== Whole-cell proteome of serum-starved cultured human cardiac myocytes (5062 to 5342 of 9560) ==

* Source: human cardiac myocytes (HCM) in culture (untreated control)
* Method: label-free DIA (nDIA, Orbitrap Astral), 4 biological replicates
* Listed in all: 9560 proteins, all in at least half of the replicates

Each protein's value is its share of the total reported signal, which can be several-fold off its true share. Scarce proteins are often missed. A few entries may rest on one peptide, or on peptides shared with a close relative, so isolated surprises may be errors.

5062. THBS3 Thrombospondin-3  14 ppm
5063. TMLHE Trimethyllysine dioxygenase, mitochondrial  14 ppm
5064. INPP4B Inositol polyphosphate 4-phosphatase type II  14 ppm
5065. HEATR5B HEAT repeat-containing protein 5B  14 ppm
5066. DMAC2L ATP synthase subunit s, mitochondrial  14 ppm
5067. C2orf49 Ashwin  14 ppm
5068. COL15A1 Collagen alpha-1(XV) chain  14 ppm
5069. VPS8 Vacuolar protein sorting-associated protein 8 homolog  14 ppm
5070. LAMA2 Laminin subunit alpha-2  14 ppm
5071. TXNDC15 Thioredoxin domain-containing protein 15  14 ppm
5072. SLC25A17 Peroxisomal membrane protein PMP34  14 ppm
5073. ORC3 Origin recognition complex subunit 3  14 ppm
5074. PEDS1 Plasmanylethanolamine desaturase 1  14 ppm
5075. VPS37C Vacuolar protein sorting-associated protein 37C  14 ppm
5076. GOLGA1 Golgin subfamily A member 1  14 ppm
5077. USP28 Ubiquitin carboxyl-terminal hydrolase 28  14 ppm
5078. TAF9 Transcription initiation factor TFIID subunit 9  14 ppm
5079. THAP11 THAP domain-containing protein 11  14 ppm
5080. KLC3 Kinesin light chain 3  14 ppm
5081. ERCC3 General transcription and DNA repair factor IIH helicase/translocase subunit XPB  14 ppm
5082. KIF3A Kinesin-like protein KIF3A  14 ppm
5083. RICTOR Rapamycin-insensitive companion of mTOR  14 ppm
5084. GINS3 DNA replication complex GINS protein PSF3  14 ppm
5085. PHYKPL 5-phosphohydroxy-L-lysine phospho-lyase  14 ppm
5086. SMAD1 Mothers against decapentaplegic homolog 1  14 ppm
5087. TBCEL Tubulin-specific chaperone cofactor E-like protein  14 ppm
5088. GFM2 Ribosome-releasing factor 2, mitochondrial  14 ppm
5089. TNFRSF10B Tumor necrosis factor receptor superfamily member 10B  14 ppm
5090. THTPA Thiamine-triphosphatase  14 ppm
5091. MERTK Tyrosine-protein kinase Mer  14 ppm
5092. TMEM184C Transmembrane protein 184C  14 ppm
5093. TSPAN3 Tetraspanin-3  14 ppm
5094. PARG Poly(ADP-ribose) glycohydrolase  14 ppm
5095. PTPRK Receptor-type tyrosine-protein phosphatase kappa  14 ppm
5096. SESTD1 SEC14 domain and spectrin repeat-containing protein 1  14 ppm
5097. UBAP2 Ubiquitin-associated protein 2  14 ppm
5098. STARD13 StAR-related lipid transfer protein 13  14 ppm
5099. SIPA1 Signal-induced proliferation-associated protein 1  14 ppm
5100. GTF2IRD2B General transcription factor II-I repeat domain-containing protein 2B  14 ppm
5101. PARP9 Protein mono-ADP-ribosyltransferase PARP9  14 ppm
5102. TCHH Trichohyalin  14 ppm
5103. NSMAF Protein FAN  14 ppm
5104. PTPN14 Tyrosine-protein phosphatase non-receptor type 14  14 ppm
5105. RNF123 E3 ubiquitin-protein ligase RNF123  14 ppm
5106. LDB1 LIM domain-binding protein 1  14 ppm
5107. KIF3B Kinesin-like protein KIF3B  14 ppm
5108. OGFOD1 Prolyl 3-hydroxylase OGFOD1  14 ppm
5109. TMEM126B Complex I assembly factor TMEM126B, mitochondrial  14 ppm
5110. COX16 Cytochrome c oxidase assembly protein COX16 homolog, mitochondrial  14 ppm
5111. FAM83D Protein FAM83D  14 ppm
5112. MEA1 Male-enhanced antigen 1  14 ppm
5113. FNBP4 Formin-binding protein 4  14 ppm
5114. PTGES Prostaglandin E synthase  14 ppm
5115. NUDT15 Nucleotide triphosphate diphosphatase NUDT15  14 ppm
5116. MLYCD Malonyl-CoA decarboxylase, mitochondrial  14 ppm
5117. WIZ Protein Wiz  14 ppm
5118. NEPRO Nucleolus and neural progenitor protein  14 ppm
5119. TTC28 Tetratricopeptide repeat protein 28  14 ppm
5120. LARP6 La-related protein 6  14 ppm
5121. MICAL3 [F-actin]-monooxygenase MICAL3  14 ppm
5122. GSTA5 Glutathione S-transferase A5  14 ppm
5123. CENPC Centromere protein C  14 ppm
5124. HYI Putative hydroxypyruvate isomerase  14 ppm
5125. PTPRS Receptor-type tyrosine-protein phosphatase S  14 ppm
5126. ARID2 AT-rich interactive domain-containing protein 2  14 ppm
5127. NSMCE4A Non-structural maintenance of chromosomes element 4 homolog A  14 ppm
5128. SUGP1 SURP and G-patch domain-containing protein 1  14 ppm
5129. EIF1AD Probable RNA-binding protein EIF1AD  14 ppm
5130. TGFBR2 TGF-beta receptor type-2  14 ppm
5131. PKMYT1 Membrane-associated tyrosine- and threonine-specific cdc2-inhibitory kinase  14 ppm
5132. DAGLB Diacylglycerol lipase-beta  14 ppm
5133. PRUNE1 Exopolyphosphatase PRUNE1  14 ppm
5134. DHRS3 Short-chain dehydrogenase/reductase 3  14 ppm
5135. JUNB Transcription factor JunB  14 ppm
5136. RINT1 RAD50-interacting protein 1  14 ppm
5137. NDUFAF5 Arginine-hydroxylase NDUFAF5, mitochondrial  14 ppm
5138. PRRC2B Protein PRRC2B  14 ppm
5139. FGD4 FYVE, RhoGEF and PH domain-containing protein 4  14 ppm
5140. NKIRAS2 NF-kappa-B inhibitor-interacting Ras-like protein 2  14 ppm
5141. TMEM59 Transmembrane protein 59  14 ppm
5142. HPF1 Histone PARylation factor 1  14 ppm
5143. SIPA1L1 Signal-induced proliferation-associated 1-like protein 1  14 ppm
5144. SMIM19 Small integral membrane protein 19  14 ppm
5145. FBXO30 F-box only protein 30  14 ppm
5146. ABLIM1 Actin-binding LIM protein 1  14 ppm
5147. LAPTM4B Lysosomal-associated transmembrane protein 4B  14 ppm
5148. AP4E1 AP-4 complex subunit epsilon-1  13 ppm
5149. BECN1 Beclin-1  13 ppm
5150. SYNRG Synergin gamma  13 ppm
5151. H3-3A Histone H3.3  13 ppm
5152. KIAA2013 Uncharacterized protein KIAA2013  13 ppm
5153. AKAP8L A-kinase anchor protein 8-like  13 ppm
5154. TBC1D2 TBC1 domain family member 2A  13 ppm
5155. EVL Ena/VASP-like protein  13 ppm
5156. NSMCE1 Non-structural maintenance of chromosomes element 1 homolog  13 ppm
5157. SEPHS2 Selenide, water dikinase 2  13 ppm
5158. BIN3 Bridging integrator 3  13 ppm
5159. HDAC3 Histone deacetylase 3  13 ppm
5160. ITPR2 Inositol 1,4,5-trisphosphate-gated calcium channel ITPR2  13 ppm
5161. TRIM5 Tripartite motif-containing protein 5  13 ppm
5162. ATP11A Phospholipid-transporting ATPase IH  13 ppm
5163. SPG11 Spatacsin  13 ppm
5164. ACD Adrenocortical dysplasia protein homolog  13 ppm
5165. LYRM7 Complex III assembly factor LYRM7  13 ppm
5166. LYSMD2 LysM and putative peptidoglycan-binding domain-containing protein 2  13 ppm
5167. SLC4A2 Anion exchange protein 2  13 ppm
5168. MPV17 Mitochondrial inner membrane protein Mpv17  13 ppm
5169. ANKS1A Ankyrin repeat and SAM domain-containing protein 1A  13 ppm
5170. FSD1 Fibronectin type III and SPRY domain-containing protein 1  13 ppm
5171. CBX4 E3 SUMO-protein ligase CBX4  13 ppm
5172. ZYG11B Protein zyg-11 homolog B  13 ppm
5173. RNF170 E3 ubiquitin-protein ligase RNF170  13 ppm
5174. KIF1A Kinesin-like protein KIF1A  13 ppm
5175. IFT74 Intraflagellar transport protein 74 homolog  13 ppm
5176. RAB11FIP1 Rab11 family-interacting protein 1  13 ppm
5177. GINS4 DNA replication complex GINS protein SLD5  13 ppm
5178. PLD1 Phospholipase D1  13 ppm
5179. ZNF706 Zinc finger protein 706  13 ppm
5180. GET1 Guided entry of tail-anchored proteins factor 1  13 ppm
5181. NAA30 N-alpha-acetyltransferase 30  13 ppm
5182. DVL1 Segment polarity protein dishevelled homolog DVL-1  13 ppm
5183. SRFBP1 Serum response factor-binding protein 1  13 ppm
5184. KRT27 Keratin, type I cytoskeletal 27  13 ppm
5185. AMZ2 Archaemetzincin-2  13 ppm
5186. PRORP Mitochondrial ribonuclease P catalytic subunit  13 ppm
5187. WWTR1 WW domain-containing transcription regulator protein 1  13 ppm
5188. KIF15 Kinesin-like protein KIF15  13 ppm
5189. MTMR14 Phosphatidylinositol-3,5-bisphosphate 3-phosphatase MTMR14  13 ppm
5190. CAMK1D Calcium/calmodulin-dependent protein kinase type 1D  13 ppm
5191. AHCYL2 Adenosylhomocysteinase 3  13 ppm
5192. LONP2 Lon protease homolog 2, peroxisomal  13 ppm
5193. BRWD3 Bromodomain and WD repeat-containing protein 3  13 ppm
5194. GTF2E2 Transcription initiation factor IIE subunit beta  13 ppm
5195. NAA16 N-alpha-acetyltransferase 16, NatA auxiliary subunit  13 ppm
5196. IDUA Alpha-L-iduronidase  13 ppm
5197. OTUD4 OTU domain-containing protein 4  13 ppm
5198. TBC1D20 TBC1 domain family member 20  13 ppm
5199. SLC35E1 Solute carrier family 35 member E1  13 ppm
5200. CDKN2A Cyclin-dependent kinase inhibitor 2A  13 ppm
5201. SUDS3 Sin3 histone deacetylase corepressor complex component SDS3  13 ppm
5202. PPP4R3B Serine/threonine-protein phosphatase 4 regulatory subunit 3B  13 ppm
5203. MPDZ Multiple PDZ domain protein  13 ppm
5204. UNK RING finger protein unkempt homolog  13 ppm
5205. PLK1 Serine/threonine-protein kinase PLK1  13 ppm
5206. CENPM Centromere protein M  13 ppm
5207. PLAU Urokinase-type plasminogen activator  13 ppm
5208. PPP1R13L RelA-associated inhibitor  13 ppm
5209. PRUNE2 Protein prune homolog 2  13 ppm
5210. STAT4 Signal transducer and activator of transcription 4  13 ppm
5211. RRAGA Ras-related GTP-binding protein A  13 ppm
5212. MRPS5 Small ribosomal subunit protein uS5m  13 ppm
5213. RASAL2 Ras GTPase-activating protein nGAP  13 ppm
5214. PDZD8 PDZ domain-containing protein 8  13 ppm
5215. PALS1 Protein PALS1  13 ppm
5216. KIF14 Kinesin-like protein KIF14  13 ppm
5217. ALG12 Dol-P-Man:Man(7)GlcNAc(2)-PP-Dol alpha-1,6-mannosyltransferase  13 ppm
5218. LRRC14 Leucine-rich repeat-containing protein 14  13 ppm
5219. TSPAN4 Tetraspanin-4  13 ppm
5220. INCENP Inner centromere protein  13 ppm
5221. TSSC4 U5 small nuclear ribonucleoprotein TSSC4  13 ppm
5222. GTF2H4 General transcription factor IIH subunit 4  13 ppm
5223. ZNF292 Zinc finger protein 292  13 ppm
5224. GALT Galactose-1-phosphate uridylyltransferase  13 ppm
5225. UBIAD1 UbiA prenyltransferase domain-containing protein 1  13 ppm
5226. CEND1 Cell cycle exit and neuronal differentiation protein 1  13 ppm
5227. CDKN2AIPNL CDKN2AIP N-terminal-like protein  13 ppm
5228. TMUB2 Transmembrane and ubiquitin-like domain-containing protein 2  13 ppm
5229. USP13 Ubiquitin carboxyl-terminal hydrolase 13  13 ppm
5230. RTL8A Retrotransposon Gag-like protein 8A  13 ppm
5231. MAN1A2 Mannosyl-oligosaccharide 1,2-alpha-mannosidase IB  13 ppm
5232. SSNA1 Microtubule nucleation factor SSNA1  13 ppm
5233. CTNNAL1 Alpha-catulin  13 ppm
5234. TMEM104 Transmembrane protein 104  13 ppm
5235. UQCC3 Ubiquinol-cytochrome-c reductase complex assembly factor 3  13 ppm
5236. IRAK1 Interleukin-1 receptor-associated kinase 1  13 ppm
5237. KIF20A Kinesin-like protein KIF20A  13 ppm
5238. C1RL Complement C1r subcomponent-like protein  13 ppm
5239. ZDHHC20 Palmitoyltransferase ZDHHC20  13 ppm
5240. ACVR1 Activin receptor type-1  13 ppm
5241. LTBP1 Latent-transforming growth factor beta-binding protein 1  13 ppm
5242. UBE2Q1 Ubiquitin-conjugating enzyme E2 Q1  13 ppm
5243. B3GALT6 Beta-1,3-galactosyltransferase 6  13 ppm
5244. PNMA2 Paraneoplastic antigen Ma2  13 ppm
5245. SIAE Sialate O-acetylesterase  13 ppm
5246. WWP1 NEDD4-like E3 ubiquitin-protein ligase WWP1  13 ppm
5247. ARL5A ADP-ribosylation factor-like protein 5A  13 ppm
5248. USP40 Ubiquitin carboxyl-terminal hydrolase 40  13 ppm
5249. ZMYM4 Zinc finger MYM-type protein 4  13 ppm
5250. SLC38A10 Solute carrier family 38 member 10  13 ppm
5251. TNIP1 TNFAIP3-interacting protein 1  13 ppm
5252. DOCK11 Dedicator of cytokinesis protein 11  13 ppm
5253. CDKN2C Cyclin-dependent kinase 4 inhibitor C  13 ppm
5254. ANAPC10 Anaphase-promoting complex subunit 10  13 ppm
5255. PDE1C Dual specificity calcium/calmodulin-dependent 3',5'-cyclic nucleotide phosphodiesterase 1C  13 ppm
5256. ACSF3 Malonate--CoA ligase ACSF3, mitochondrial  13 ppm
5257. FAM83H Protein FAM83H  13 ppm
5258. SCAF1 Splicing factor, arginine/serine-rich 19  13 ppm
5259. SETX Probable helicase senataxin  13 ppm
5260. WIPI2 WD repeat domain phosphoinositide-interacting protein 2  13 ppm
5261. RIOX2 Ribosomal oxygenase 2  13 ppm
5262. GATB Glutamyl-tRNA(Gln) amidotransferase subunit B, mitochondrial  13 ppm
5263. SMC6 Structural maintenance of chromosomes protein 6  13 ppm
5264. RBM7 RNA-binding protein 7  13 ppm
5265. MARK3 MAP/microtubule affinity-regulating kinase 3  13 ppm
5266. DNAJC16 DnaJ homolog subfamily C member 16  13 ppm
5267. RING1 E3 ubiquitin-protein ligase RING1  13 ppm
5268. RNF149 E3 ubiquitin-protein ligase RNF149  13 ppm
5269. TUBB8 Tubulin beta-8 chain  13 ppm
5270. DTD2 D-aminoacyl-tRNA deacylase 2  13 ppm
5271. VPS37B Vacuolar protein sorting-associated protein 37B  13 ppm
5272. MT-ND2 NADH-ubiquinone oxidoreductase chain 2  13 ppm
5273. GXYLT1 Glucoside xylosyltransferase 1  13 ppm
5274. NHSL3 NHS-like protein 3  13 ppm
5275. SEPTIN5 Septin-5  13 ppm
5276. PHKA2 Phosphorylase b kinase regulatory subunit alpha, liver isoform  13 ppm
5277. ATP9B Probable phospholipid-transporting ATPase IIB  13 ppm
5278. CASKIN2 Caskin-2  13 ppm
5279. ZSWIM8 Zinc finger SWIM domain-containing protein 8  13 ppm
5280. TTC13 Tetratricopeptide repeat protein 13  13 ppm
5281. PTPRG Receptor-type tyrosine-protein phosphatase gamma  13 ppm
5282. NISCH Nischarin  13 ppm
5283. NFATC2IP NFATC2-interacting protein  13 ppm
5284. AAR2 Protein AAR2 homolog  13 ppm
5285. PLSCR1 Phospholipid scramblase 1  13 ppm
5286. TMEM41B Transmembrane protein 41B  13 ppm
5287. TM4SF1 Transmembrane 4 L6 family member 1  13 ppm
5288. CCPG1 Cell cycle progression protein 1  13 ppm
5289. TACC2 Transforming acidic coiled-coil-containing protein 2  13 ppm
5290. PIAS2 E3 SUMO-protein ligase PIAS2  13 ppm
5291. MORF4L1 Mortality factor 4-like protein 1  13 ppm
5292. TMEM237 Transmembrane protein 237  13 ppm
5293. FRMD6 FERM domain-containing protein 6  13 ppm
5294. PGAP1 GPI inositol-deacylase  13 ppm
5295. KIRREL1 Kin of IRRE-like protein 1  13 ppm
5296. FN3K Fructosamine-3-kinase  13 ppm
5297. OBSL1 Obscurin-like protein 1  13 ppm
5298. UQCC1 Ubiquinol-cytochrome c reductase complex assembly factor 1  13 ppm
5299. DPCD Protein DPCD  13 ppm
5300. MTMR1 Phosphatidylinositol-3-phosphate phosphatase MTMR1  13 ppm
5301. FNBP1L Formin-binding protein 1-like  13 ppm
5302. STK11IP Serine/threonine-protein kinase 11-interacting protein  13 ppm
5303. COQ8A Atypical kinase COQ8A, mitochondrial  13 ppm
5304. PLTP Phospholipid transfer protein  13 ppm
5305. MEDAG Mesenteric estrogen-dependent adipogenesis protein  13 ppm
5306. CHKB Choline/ethanolamine kinase  13 ppm
5307. CCNY Cyclin-Y  13 ppm
5308. MAP4K2 Mitogen-activated protein kinase kinase kinase kinase 2  13 ppm
5309. MAOA Amine oxidase [flavin-containing] A  13 ppm
5310. AGPAT1 1-acyl-sn-glycerol-3-phosphate acyltransferase alpha  13 ppm
5311. TNFAIP8 Tumor necrosis factor alpha-induced protein 8  13 ppm
5312. PKD2 Polycystin-2  13 ppm
5313. DNAH12 Dynein axonemal heavy chain 12  13 ppm
5314. GTF2A2 Transcription initiation factor IIA subunit 2  13 ppm
5315. TJAP1 Tight junction-associated protein 1  13 ppm
5316. NOM1 Nucleolar MIF4G domain-containing protein 1  13 ppm
5317. HSP90AB4P Putative heat shock protein HSP 90-beta 4  13 ppm
5318. NFYA Nuclear transcription factor Y subunit alpha  13 ppm
5319. EXT2 Exostosin-2  13 ppm
5320. MRPS14 Small ribosomal subunit protein uS14m  13 ppm
5321. ALDH1A3 Retinaldehyde dehydrogenase 3  13 ppm
5322. C6orf47 Uncharacterized protein C6orf47  13 ppm
5323. ATG101 Autophagy-related protein 101  13 ppm
5324. SIK3 Serine/threonine-protein kinase SIK3  13 ppm
5325. CCDC66 Coiled-coil domain-containing protein 66  13 ppm
5326. LIMS3/LIMS4 LIM and senescent cell antigen-like-containing domain protein 3  13 ppm
5327. PLCD3 1-phosphatidylinositol 4,5-bisphosphate phosphodiesterase delta-3  13 ppm
5328. MRTFB Myocardin-related transcription factor B  13 ppm
5329. SMAD4 Mothers against decapentaplegic homolog 4  13 ppm
5330. UQCRH Cytochrome b-c1 complex subunit 6, mitochondrial  13 ppm
5331. BLTP3B Bridge-like lipid transfer protein family member 3B  13 ppm
5332. ADH1C Alcohol dehydrogenase 1C  13 ppm
5333. UHRF1 E3 ubiquitin-protein ligase UHRF1  13 ppm
5334. SPATA20 Spermatogenesis-associated protein 20  13 ppm
5335. INTS9 Integrator complex subunit 9  13 ppm
5336. YPEL5 Protein yippee-like 5  13 ppm
5337. YBEY Endoribonuclease YbeY  12 ppm
5338. INTS8 Integrator complex subunit 8  12 ppm
5339. PANK3 Pantothenate kinase 3  12 ppm
5340. POLR2I DNA-directed RNA polymerase II subunit RPB9  12 ppm
5341. FDX1 Adrenodoxin, mitochondrial  12 ppm
5342. FADS1 Acyl-CoA (8-3)-desaturase  12 ppm